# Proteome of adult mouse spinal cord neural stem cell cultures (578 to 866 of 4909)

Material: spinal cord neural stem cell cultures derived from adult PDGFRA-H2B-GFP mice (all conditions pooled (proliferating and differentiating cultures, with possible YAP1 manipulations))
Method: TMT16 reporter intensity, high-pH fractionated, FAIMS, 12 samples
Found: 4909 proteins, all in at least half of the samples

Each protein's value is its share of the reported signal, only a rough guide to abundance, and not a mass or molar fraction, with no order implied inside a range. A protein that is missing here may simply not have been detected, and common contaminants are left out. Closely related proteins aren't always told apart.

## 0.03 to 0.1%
Gene	Name
Aacs	Acetoacetyl-CoA synthetase
Abcf1	ATP-binding cassette sub-family F member 1
Acin1	Apoptotic chromatin condensation inducer in the nucleus
Acsbg1	Long-chain-fatty-acid--CoA ligase ACSBG1
Acss1	Acetyl-coenzyme A synthetase 2-like, mitochondrial
Acss2	Acetyl-coenzyme A synthetase, cytoplasmic
Actr2	Actin-related protein 2
Adk	Adenosine kinase
Ak3	GTP:AMP phosphotransferase AK3, mitochondrial
Aldh4a1	Delta-1-pyrroline-5-carboxylate dehydrogenase, mitochondrial
Alyref	THO complex subunit 4
Ankfy1	Rabankyrin-5
Anxa5	Annexin A5
Anxa6	Annexin A6
Ap1b1	AP-1 complex subunit beta-1
Apoe	Apolipoprotein E
Arhgap35	Rho GTPase-activating protein 35
Arpc3	Actin-related protein 2/3 complex subunit 3
Asrgl1	Isoaspartyl peptidase/L-asparaginase
Atad3a	ATPase family AAA domain-containing protein 3A
Atic	Bifunctional purine biosynthesis protein ATIC
Atp1a1	Sodium/potassium-transporting ATPase subunit alpha-1
Atp5f1e	ATP synthase F(1) complex subunit epsilon, mitochondrial
Atp5mf	ATP synthase F(0) complex subunit f, mitochondrial
Atp6v1b2	V-type proton ATPase subunit B, brain isoform
Atrx	Transcriptional regulator ATRX
Bcas1	Breast carcinoma-amplified sequence 1 homolog
Bcl2l13	Bcl-2-like protein 13
Btf3l4	Transcription factor BTF3 homolog 4
Bzw2	eIF5-mimic protein 1
Cab39	Calcium-binding protein 39
Calm3/Calm2/Calm1	Calmodulin-3
Calu	Calumenin
Capza2	F-actin-capping protein subunit alpha-2
Cbx5	Chromobox protein homolog 5
Ccar1	Cell division cycle and apoptosis regulator protein 1
Cdc42	Cell division control protein 42 homolog
Cdv3	Protein CDV3
Cenpv	Centromere protein V
Cfl2	Cofilin-2
Cisd1	CDGSH iron-sulfur domain-containing protein 1
Ckap4	Cytoskeleton-associated protein 4
Clip2	CAP-Gly domain-containing linker protein 2
Cmas	N-acylneuraminate cytidylyltransferase
Cndp2	Cytosolic non-specific dipeptidase
Copg1	Coatomer subunit gamma-1
Cops2	COP9 signalosome complex subunit 2
Cops4	COP9 signalosome complex subunit 4
Cox6b1	Cytochrome c oxidase subunit 6B1
Cpq	Carboxypeptidase Q
Cpsf1	Cleavage and polyadenylation specificity factor subunit 1
Csnk2a2	Casein kinase II subunit alpha'
Csnk2b	Casein kinase II subunit beta
Cstf3	Cleavage stimulation factor subunit 3
Ctnna1	Catenin alpha-1
Cul1	Cullin-1
Cul2	Cullin-2
Cul4b	Cullin-4B
Cyrib	CYFIP-related Rac1 interactor B
Ddx19a	ATP-dependent RNA helicase DDX19A
Ddx42	ATP-dependent RNA helicase DDX42
Ddx6	Probable ATP-dependent RNA helicase DDX6
Decr1	2,4-dienoyl-CoA reductase [(3E)-enoyl-CoA-producing], mitochondrial
Dek	Protein DEK
Dlat	Dihydrolipoyllysine-residue acetyltransferase component of pyruvate dehydrogenase complex, mitochondrial
Dnaja1	DnaJ homolog subfamily A member 1
Dnajc8	DnaJ homolog subfamily C member 8
Dnmt1	DNA (cytosine-5)-methyltransferase 1
Dst	Dystonin
Ech1	Delta(3,5)-Delta(2,4)-dienoyl-CoA isomerase, mitochondrial
Eci1	Enoyl-CoA delta isomerase 1, mitochondrial
Ecpas	Proteasome adapter and scaffold protein ECM29
Eea1	Early endosome antigen 1
Eef1b	Elongation factor 1-beta
Egfr	Epidermal growth factor receptor
Eif3f	Eukaryotic translation initiation factor 3 subunit F
Eif3l	Eukaryotic translation initiation factor 3 subunit L
Eif4g2	Eukaryotic translation initiation factor 4 gamma 2
Eif5b	Eukaryotic translation initiation factor 5B
Elavl1	ELAV-like protein 1
Emd	Emerin
Ephx1	Epoxide hydrolase 1
Erp29	Endoplasmic reticulum resident protein 29
Etfb	Electron transfer flavoprotein subunit beta
Fads2	Acyl-CoA 6-desaturase
Fam120c	Constitutive coactivator of PPAR-gamma-like protein 2
Fam98b	Protein FAM98B
Farsb	Phenylalanine--tRNA ligase beta subunit
Fdps	Farnesyl pyrophosphate synthase
Fh	Fumarate hydratase, mitochondrial
Flot1	Flotillin-1
Ftl1	Ferritin light chain 1
Fyn	Tyrosine-protein kinase Fyn
Ganab	Neutral alpha-glucosidase AB
Gart	Trifunctional purine biosynthetic protein adenosine-3
Glo1	Lactoylglutathione lyase
Glyr1	Cytokine-like nuclear factor N-PAC
Gnai2	Guanine nucleotide-binding protein G(i) subunit alpha-2
Gorasp2	Golgi reassembly-stacking protein 2
Gpd2	Glycerol-3-phosphate dehydrogenase, mitochondrial
Gpm6a	Neuronal membrane glycoprotein M6-a
Grpel1	GrpE protein homolog 1, mitochondrial
Gsk3b	Glycogen synthase kinase-3 beta
Gsto1	Glutathione S-transferase omega-1
Gstt1	Glutathione S-transferase theta-1
Gtf3c1	General transcription factor 3C polypeptide 1
Gys1	Glycogen [starch] synthase, muscle
H1f10	H1 histone family, member X
H2ax	Histone H2AX
Hacd3	Very-long-chain (3R)-3-hydroxyacyl-CoA dehydratase 3
Hdac2	Histone deacetylase 2
Hdgf	Hepatoma-derived growth factor
Hdgfl3	Hepatoma-derived growth factor-related protein 3
Hip1	Huntingtin-interacting protein 1
Hmga1	High mobility group protein HMG-I/HMG-Y
Huwe1	E3 ubiquitin-protein ligase HUWE1
Idi1	Isopentenyl-diphosphate Delta-isomerase 1
Ik	Protein Red
Impdh2	Inosine-5'-monophosphate dehydrogenase 2
Ina	Alpha-internexin
Ipo7	Importin-7
Ipo9	Importin-9
Kdm1a	Lysine-specific histone demethylase 1A
Lbr	Delta(14)-sterol reductase LBR
Lmnb2	Lamin-B2
Lonp1	Lon protease homolog, mitochondrial
Lrrn1	Leucine-rich repeat neuronal protein 1
Luc7l2	Putative RNA-binding protein Luc7-like 2
Maoa	Amine oxidase [flavin-containing] A
Map1a	Microtubule-associated protein 1A
Mapk1	Mitogen-activated protein kinase 1
Marcks	Myristoylated alanine-rich C-kinase substrate
Mars1	Methionine--tRNA ligase, cytoplasmic
Mat2a	S-adenosylmethionine synthase isoform type-2
Mbd3	Methyl-CpG-binding domain protein 3
Mcm7	DNA replication licensing factor MCM7
Me1	NADP-dependent malic enzyme
Mlec	Malectin
Mogs	Mannosyl-oligosaccharide glucosidase
Mtap	S-methyl-5'-thioadenosine phosphorylase
Mtdh	Protein LYRIC
Mthfd1l	Monofunctional C1-tetrahydrofolate synthase, mitochondrial
Nap1l1	Nucleosome assembly protein 1-like 1
Nars1	Asparagine--tRNA ligase, cytoplasmic
Ncam1	Neural cell adhesion molecule 1
Ndrg2	Protein NDRG2
Ndufa8	NADH dehydrogenase [ubiquinone] 1 alpha subcomplex subunit 8
Nedd4	E3 ubiquitin-protein ligase NEDD4
Nherf1	Na(+)/H(+) exchange regulatory cofactor NHE-RF1
Nipbl	Nipped-B-like protein
Nipsnap2	Protein NipSnap homolog 2
Nme2	Nucleoside diphosphate kinase B
Nmral1	NmrA-like family domain-containing protein 1
Nnt	NAD(P) transhydrogenase, mitochondrial
Nop56	Nucleolar protein 56
Nova1	RNA-binding protein Nova-1
Nploc4	Nuclear protein localization protein 4 homolog
Nsf	Vesicle-fusing ATPase
Nucks1	Nuclear ubiquitous casein and cyclin-dependent kinase substrate 1
Nudc	Nuclear migration protein nudC
Nup155	Nuclear pore complex protein Nup155
Nup210	Nuclear pore membrane glycoprotein 210
Nup88	Nuclear pore complex protein Nup88
Ogt	UDP-N-acetylglucosamine--peptide N-acetylglucosaminyltransferase 110 kDa subunit
Ola1	Obg-like ATPase 1
Opa1	Dynamin-like GTPase OPA1, mitochondrial
Otub1	Ubiquitin thioesterase OTUB1
Pafah1b1	Platelet-activating factor acetylhydrolase IB subunit beta
Pak2	Serine/threonine-protein kinase PAK 2
Papss1	Bifunctional 3'-phosphoadenosine 5'-phosphosulfate synthase 1
Pcbp1	Poly(rC)-binding protein 1
Pcca	Propionyl-CoA carboxylase alpha chain, mitochondrial
Pcnp	PEST proteolytic signal-containing nuclear protein
Pdap1	28 kDa heat- and acid-stable phosphoprotein
Pex14	Peroxisomal membrane protein PEX14
Pfas	Phosphoribosylformylglycinamidine synthase
Pfkl	ATP-dependent 6-phosphofructokinase, liver type
Pgpep1	Pyroglutamyl-peptidase 1
Ppid	Peptidyl-prolyl cis-trans isomerase D
Ppme1	Protein phosphatase methylesterase 1
Ppp1ca	Serine/threonine-protein phosphatase PP1-alpha catalytic subunit
Ppp5c	Serine/threonine-protein phosphatase 5
Ppp6r3	Serine/threonine-protein phosphatase 6 regulatory subunit 3
Prdx4	Peroxiredoxin-4
Prkcsh	Glucosidase 2 subunit beta
Prmt1	Protein arginine N-methyltransferase 1
Prpf40a	Pre-mRNA-processing factor 40 homolog A
Prpf6	Pre-mRNA-processing factor 6
Prps2	Ribose-phosphate pyrophosphokinase 2
Prrc2c	Protein PRRC2C
Psma4	Proteasome subunit alpha type-4
Psma7	Proteasome subunit alpha type-7
Psmb5	Proteasome subunit beta type-5
Psmc2	26S proteasome regulatory subunit 7
Psmd7	26S proteasome non-ATPase regulatory subunit 7
Psme1	Proteasome activator complex subunit 1
Pspc1	Paraspeckle component 1
Ptbp2	Polypyrimidine tract-binding protein 2
Ptges3	Prostaglandin E synthase 3
Ptpa	Serine/threonine-protein phosphatase 2A activator
Ptpn11	Tyrosine-protein phosphatase non-receptor type 11
Qki	KH domain-containing RNA-binding protein QKI
Rab10	Ras-related protein Rab-10
Rab11a/Rab11b	Ras-related protein Rab-11A
Rab14	Ras-related protein Rab-14
Rab5a	Ras-related protein Rab-5A
Rab6a	Ras-related protein Rab-6A
Rab7a	Ras-related protein Rab-7a
Rbm25	RNA-binding protein 25
Rbm26	RNA-binding protein 26
Rmdn1	Regulator of microtubule dynamics protein 1
Rock2	Rho-associated protein kinase 2
Rpa1	Replication protein A 70 kDa DNA-binding subunit
Rpl14	Large ribosomal subunit protein eL14
Rpl18	Large ribosomal subunit protein eL18
Rpl26	Large ribosomal subunit protein uL24
Rpl27	Large ribosomal subunit protein eL27
Rpl27a	Large ribosomal subunit protein uL15
Rpl30	Large ribosomal subunit protein eL30
Rpl31	Large ribosomal subunit protein eL31
Rpl35	Large ribosomal subunit protein uL29
Rpl36a	Large ribosomal subunit protein eL42
Rpl9	Large ribosomal subunit protein uL6
Rplp2	Large ribosomal subunit protein P2
Rps12	Small ribosomal subunit protein eS12
Rps20	Small ribosomal subunit protein uS10
Rps24	Small ribosomal subunit protein eS24
Rraga/Rragb	Ras-related GTP-binding protein A
Rrm1	Ribonucleoside-diphosphate reductase large subunit
Rtn1	Reticulon-1
Samm50	Sorting and assembly machinery component 50 homolog
Sap18	Histone deacetylase complex subunit SAP18
Sart3	Spliceosome associated factor 3, U4/U6 recycling protein
Scarb2	Lysosome membrane protein 2
Sec31a	Protein transport protein Sec31A
Septin11	Septin-11
Sf1	Splicing factor 1
Sf3a3	Splicing factor 3A subunit 3
Sf3b6	Splicing factor 3B subunit 6
Sfxn1	Sideroflexin-1
Sfxn3	Sideroflexin-3
Sgpl1	Sphingosine-1-phosphate lyase 1
Sirt2	NAD-dependent protein deacetylase sirtuin-2
Skp1	S-phase kinase-associated protein 1
Smarca4	SWI/SNF-related matrix-associated actin-dependent regulator of chromatin subfamily A member 4
Smarcd1	SWI/SNF-related matrix-associated actin-dependent regulator of chromatin subfamily D member 1
Smchd1	Structural maintenance of chromosomes flexible hinge domain-containing protein 1
Snrnp70	U1 small nuclear ribonucleoprotein 70 kDa
Snrpb/Snrpn	Small nuclear ribonucleoprotein-associated protein B
Snrpd2	Small nuclear ribonucleoprotein Sm D2
Snw1	SNW domain-containing protein 1
Snx27	Sorting nexin-27
Snx5	Sorting nexin-5
Snx6	Sorting nexin-6
Son	Protein SON
Sox6	Transcription factor SOX-6
Spcs2	Signal peptidase complex subunit 2
Srp68	Signal recognition particle subunit SRP68
Srrm2	Serine/arginine repetitive matrix protein 2
Srsf2	Serine/arginine-rich splicing factor 2
Srsf3	Serine/arginine-rich splicing factor 3
Srsf7	Serine/arginine-rich splicing factor 7
Suclg1	Succinate--CoA ligase [ADP/GDP-forming] subunit alpha, mitochondrial
Suclg2	Succinate--CoA ligase [GDP-forming] subunit beta, mitochondrial
Sumo2	Small ubiquitin-related modifier 2
Tardbp	TAR DNA-binding protein 43
Tcea1	Transcription elongation factor A protein 1
Tecr	Very-long-chain enoyl-CoA reductase
Tfam	Transcription factor A, mitochondrial
Thop1	Thimet oligopeptidase
Tp53bp1	TP53-binding protein 1
Trip12	E3 ubiquitin-protein ligase TRIP12
Tsn	Translin
Txndc5	Thioredoxin domain-containing protein 5
Ube2m	NEDD8-conjugating enzyme Ubc12
Ube2v1	Ubiquitin-conjugating enzyme E2 variant 1
Ubqln2	Ubiquilin-2
Ubr4	E3 ubiquitin-protein ligase UBR4
Ubtf	Nucleolar transcription factor 1
Uggt1	UDP-glucose:glycoprotein glucosyltransferase 1
Usp7	Ubiquitin carboxyl-terminal hydrolase 7
Vps29	Vacuolar protein sorting-associated protein 29
Wdr5	WD repeat-containing protein 5
Xpnpep1	Xaa-Pro aminopeptidase 1
Ywhab	14-3-3 protein beta/alpha
Znf638	Zinc finger protein 638

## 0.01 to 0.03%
Gene	Protein
Lrpap1	Alpha-2-macroglobulin receptor-associated protein
Nans	N-acetylneuraminate-9-phosphate synthase
Sympk	Symplekin